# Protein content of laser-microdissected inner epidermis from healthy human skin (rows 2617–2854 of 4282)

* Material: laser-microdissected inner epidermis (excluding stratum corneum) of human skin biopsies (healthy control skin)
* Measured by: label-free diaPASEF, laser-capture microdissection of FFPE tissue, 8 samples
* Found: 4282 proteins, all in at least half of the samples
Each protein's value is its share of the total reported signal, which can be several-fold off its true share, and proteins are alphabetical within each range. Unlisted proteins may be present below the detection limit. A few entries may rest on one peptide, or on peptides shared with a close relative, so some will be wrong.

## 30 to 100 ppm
gene	protein name
AARS2	Alanine--tRNA ligase, mitochondrial
AASDHPPT	L-aminoadipate-semialdehyde dehydrogenase-phosphopantetheinyl transferase
ABHD5	1-acylglycerol-3-phosphate O-acyltransferase ABHD5
ACBD3	Golgi resident protein GCP60
ACSS2	Acetyl-coenzyme A synthetase, cytoplasmic
ADD3	Gamma-adducin
AGO2	Protein argonaute-2
AHCTF1	Protein ELYS
ALG9	Alpha-1,2-mannosyltransferase ALG9
AMPD2	AMP deaminase 2
AP1G2	AP-1 complex subunit gamma-like 2
APOOL	MICOS complex subunit MIC27
ARHGAP17	Rho GTPase-activating protein 17
ARPP19	cAMP-regulated phosphoprotein 19
ASPSCR1	Tether containing UBX domain for GLUT4
ATG3	Ubiquitin-like-conjugating enzyme ATG3
ATG4B	Cysteine protease ATG4B
ATG7	Ubiquitin-like modifier-activating enzyme ATG7
ATG9A	Autophagy-related protein 9A
ATP1B1	Sodium/potassium-transporting ATPase subunit beta-1
ATP6AP1	V-type proton ATPase subunit S1
AUP1	Lipid droplet-regulating VLDL assembly factor AUP1
BAG1	BAG family molecular chaperone regulator 1
BAG5	BAG family molecular chaperone regulator 5
BAX	Apoptosis regulator BAX
BCAP29	B-cell receptor-associated protein 29
BCL11B	B-cell lymphoma/leukemia 11B
BOP1	Ribosome biogenesis protein BOP1
BORCS7	BLOC-1-related complex subunit 7
C1QC	Complement C1q subcomponent subunit C
C4A	Complement C4-A
CAV2	Caveolin-2
CCDC22	Coiled-coil domain-containing protein 22
CDC42BPB	Serine/threonine-protein kinase MRCK beta
CDK4	Cyclin-dependent kinase 4
CDK6	Cyclin-dependent kinase 6
CEP170B	Centrosomal protein of 170 kDa protein B
CHERP	Calcium homeostasis endoplasmic reticulum protein
CHL1	Neural cell adhesion molecule L1-like protein
CHUK	Inhibitor of nuclear factor kappa-B kinase subunit alpha
CLPX	ATP-dependent clpX-like chaperone, mitochondrial
CNOT2	CCR4-NOT transcription complex subunit 2
CNPY2	Protein canopy homolog 2
COG5	Conserved oligomeric Golgi complex subunit 5
COPS8	COP9 signalosome complex subunit 8
CORO7	Coronin-7
COX7A2L	Cytochrome c oxidase subunit 7A2-like, mitochondrial
CPT1A	Carnitine O-palmitoyltransferase 1, liver isoform
CPT2	Carnitine O-palmitoyltransferase 2, mitochondrial
CSNK1E	Casein kinase I isoform epsilon
CSPG4	Chondroitin sulfate proteoglycan 4
CSTF3	Cleavage stimulation factor subunit 3
CTTNBP2NL	CTTNBP2 N-terminal-like protein
CUL4A	Cullin-4A
DARS2	Aspartate--tRNA ligase, mitochondrial
DCAF7	DDB1- and CUL4-associated factor 7
DCUN1D1	DCN1-like protein 1
DDX54	ATP-dependent RNA helicase DDX54
DENND4C	DENN domain-containing protein 4C
DERL1	Derlin-1
DHTKD1	2-oxoadipate dehydrogenase complex component E1
DNAJC5	DnaJ homolog subfamily C member 5
DOCK9	Dedicator of cytokinesis protein 9
DSG2	Desmoglein-2
EEFSEC	Selenocysteine-specific elongation factor
EHBP1L1	EH domain-binding protein 1-like protein 1
EIF2B2	Translation initiation factor eIF2B subunit beta
ELF1	ETS-related transcription factor Elf-1
ELP1	Elongator complex protein 1
EMC6	ER membrane protein complex subunit 6
ENAH	Protein enabled homolog
ERBIN	Erbin
ERO1A	ERO1-like protein alpha
ESPN	Espin
FAM114A2	Protein FAM114A2
FAM98A	Protein FAM98A
FBLN1	Fibulin-1
FBXL8	F-box/LRR-repeat protein 8
FHL1	Four and a half LIM domains protein 1
FMR1	Fragile X messenger ribonucleoprotein 1
G3BP2	Ras GTPase-activating protein-binding protein 2
GBF1	Golgi-specific brefeldin A-resistance guanine nucleotide exchange factor 1
GMPPA	Mannose-1-phosphate guanylyltransferase regulatory subunit alpha
GOPC	Golgi-associated PDZ and coiled-coil motif-containing protein
GPHN	Gephyrin
GPX4	Phospholipid hydroperoxide glutathione peroxidase GPX4
GSTT1	Glutathione S-transferase theta-1
GTF3C1	General transcription factor 3C polypeptide 1
GTF3C5	General transcription factor 3C polypeptide 5
GTPBP1	GTP-binding protein 1
HBS1L	HBS1-like protein
HEATR3	HEAT repeat-containing protein 3
HMGB3	High mobility group protein B3
HMGCL	Hydroxymethylglutaryl-CoA lyase, mitochondrial
HMOX2	Heme oxygenase 2
HP	Haptoglobin
IKBKG	NF-kappa-B essential modulator
IRS2	Insulin receptor substrate 2
KLF4	Krueppel-like factor 4
KLK7	Kallikrein-7
KRT34	Keratin, type I cuticular Ha4
LACTB2	Endoribonuclease LACTB2
LARP7	La-related protein 7
LCLAT1	Lysocardiolipin acyltransferase 1
LHPP	Phospholysine phosphohistidine inorganic pyrophosphate phosphatase
LSM1	U6 snRNA-associated Sm-like protein LSm1
LUC7L3	Luc7-like protein 3
MAP1LC3B	Microtubule-associated protein 1 light chain 3 beta
MBLAC2	Acyl-coenzyme A thioesterase MBLAC2
MICAL1	[F-actin]-monooxygenase MICAL1
MIDEAS	Mitotic deacetylase-associated SANT domain protein
MIEN1	Migration and invasion enhancer 1
MIOS	GATOR2 complex protein MIOS
MMS19	MMS19 nucleotide excision repair protein homolog
MRPL13	Large ribosomal subunit protein uL13m
MRPL43	Large ribosomal subunit protein mL43
MRPS18B	Small ribosomal subunit protein mS40
MRPS2	Small ribosomal subunit protein uS2m
MRPS34	Small ribosomal subunit protein mS34
MSH6	DNA mismatch repair protein Msh6
MT-ATP6	ATP synthase F(0) complex subunit a
MT-CO3	Cytochrome c oxidase subunit 3
MT-ND4	NADH-ubiquinone oxidoreductase chain 4
NAA10	N-alpha-acetyltransferase 10
NADK2	NAD kinase 2, mitochondrial
NAGA	Alpha-N-acetylgalactosaminidase
NDUFAF2	NADH dehydrogenase [ubiquinone] 1 alpha subcomplex assembly factor 2
NEBL	Nebulette
NECAP2	Adaptin ear-binding coat-associated protein 2
NEK9	Serine/threonine-protein kinase Nek9
NELFCD	Negative elongation factor C/D
NIBAN1	Protein Niban 1
NOC2L	Nucleolar complex protein 2 homolog
NPC1	NPC intracellular cholesterol transporter 1
NSDHL	Sterol-4-alpha-carboxylate 3-dehydrogenase, decarboxylating
NUDCD1	NudC domain-containing protein 1
NUDCD3	NudC domain-containing protein 3
NUDT12	NAD-capped RNA hydrolase NUDT12
NUDT16	U8 snoRNA-decapping enzyme
OGFR	Opioid growth factor receptor
ORMDL2	ORM1-like protein 2
PARN	Poly(A)-specific ribonuclease PARN
PAWR	PRKC apoptosis WT1 regulator protein
PBXIP1	Pre-B-cell leukemia transcription factor-interacting protein 1
PDHX	Pyruvate dehydrogenase protein X component, mitochondrial
PELO	Protein pelota homolog
PFDN4	Prefoldin subunit 4
PGGT1B	Geranylgeranyl transferase type-1 subunit beta
PHF5A	PHD finger-like domain-containing protein 5A
PI4K2A	Phosphatidylinositol 4-kinase type 2-alpha
PIGS	GPI-anchor transamidase component PIGS
PLA2G4B	Cytosolic phospholipase A2 beta
PLCH2	1-phosphatidylinositol 4,5-bisphosphate phosphodiesterase eta-2
PLD2	Phospholipase D2
PLEKHN1	Pleckstrin homology domain-containing family N member 1
PLRG1	Pleiotropic regulator 1
POLR2C	DNA-directed RNA polymerase II subunit RPB3
POLR2H	DNA-directed RNA polymerases I, II, and III subunit RPABC3
PPP1R18	Phostensin
PPP1R21	Protein phosphatase 1 regulatory subunit 21
PPP2R5A	Serine/threonine-protein phosphatase 2A 56 kDa regulatory subunit alpha isoform
PPP2R5E	Serine/threonine-protein phosphatase 2A 56 kDa regulatory subunit epsilon isoform
PPP6C	Serine/threonine-protein phosphatase 6 catalytic subunit
PRRC2A	Protein PRRC2A
PSPH	Phosphoserine phosphatase
PTPN12	Tyrosine-protein phosphatase non-receptor type 12
PUM1	Pumilio homolog 1
RAB32	Ras-related protein Rab-32
RAB4A	Ras-related protein Rab-4A
RABGAP1	Rab GTPase-activating protein 1
RAPH1	Ras-associated and pleckstrin homology domains-containing protein 1
RAVER1	Ribonucleoprotein PTB-binding 1
RBMXL1	RNA binding motif protein, X-linked-like-1
RDH14	Retinol dehydrogenase 14
REPS1	RalBP1-associated Eps domain-containing protein 1
RPAP3	RNA polymerase II-associated protein 3
RPL7L1	Ribosomal protein uL30-like
RPS29	Small ribosomal subunit protein uS14
RPS6KA4	Ribosomal protein S6 kinase alpha-4
RRAS	Ras-related protein R-Ras
RRP1B	Ribosomal RNA processing protein 1 homolog B
RTF1	RNA polymerase-associated protein RTF1 homolog
RTKN	Rhotekin
S100A8	Protein S100-A8
SAP18	Histone deacetylase complex subunit SAP18
SBF1	Myotubularin-related protein 5
SCAF4	SR-related and CTD-associated factor 4
SEC24A	Protein transport protein Sec24A
SEH1L	Nucleoporin SEH1
SEL1L	Protein sel-1 homolog 1
SEMA4B	Semaphorin-4B
SGPL1	Sphingosine-1-phosphate lyase 1
SH3PXD2A	SH3 and PX domain-containing protein 2A
SHOC2	Leucine-rich repeat protein SHOC-2
SLC25A22	Mitochondrial glutamate carrier 1
SMARCC1	SWI/SNF complex subunit SMARCC1
SMARCE1	SWI/SNF-related matrix-associated actin-dependent regulator of chromatin subfamily E member 1
SNRPF	Small nuclear ribonucleoprotein F
SNX9	Sorting nexin-9
SOWAHC	Ankyrin repeat domain-containing protein SOWAHC
SQSTM1	Sequestosome-1
SRRM1	Serine/arginine repetitive matrix protein 1
STAP2	Signal-transducing adaptor protein 2
STRIP1	Striatin-interacting protein 1
SUPT6H	Transcription elongation factor SPT6
SVIL	Supervillin
SYNGR1	Synaptogyrin-1
TADA2A	Transcriptional adapter 2-alpha
TAOK1	Serine/threonine-protein kinase TAO1
TBC1D22A	TBC1 domain family member 22A
TBC1D5	TBC1 domain family member 5
TBCD	Tubulin-specific chaperone D
TERF2IP	Telomeric repeat-binding factor 2-interacting protein 1
TEX264	Testis-expressed protein 264
THOP1	Thimet oligopeptidase
TIMM22	Mitochondrial import inner membrane translocase subunit Tim22
TM9SF3	Transmembrane 9 superfamily member 3
TMCO1	Calcium load-activated calcium channel
TMED7	Transmembrane emp24 domain-containing protein 7
TMEM192	Transmembrane protein 192
TRIM26	Tripartite motif-containing protein 26
TSSC4	U5 small nuclear ribonucleoprotein TSSC4
TXLNA	Alpha-taxilin
TXN2	Thioredoxin, mitochondrial
UBA5	Ubiquitin-like modifier-activating enzyme 5
UBAC2	Ubiquitin-associated domain-containing protein 2
UNC119B	Protein unc-119 homolog B
USE1	Vesicle transport protein USE1
VPS11	Vacuolar protein sorting-associated protein 11 homolog
VPS53	Vacuolar protein sorting-associated protein 53 homolog
WASHC2A	WASH complex subunit 2A
WASHC4	WASH complex subunit 4
WDR11	WD repeat-containing protein 11
WDR44	WD repeat-containing protein 44
WDR82	WD repeat-containing protein 82
XPOT	Exportin-T
ZC3H14	Zinc finger CCCH domain-containing protein 14
ZFR	Zinc finger RNA-binding protein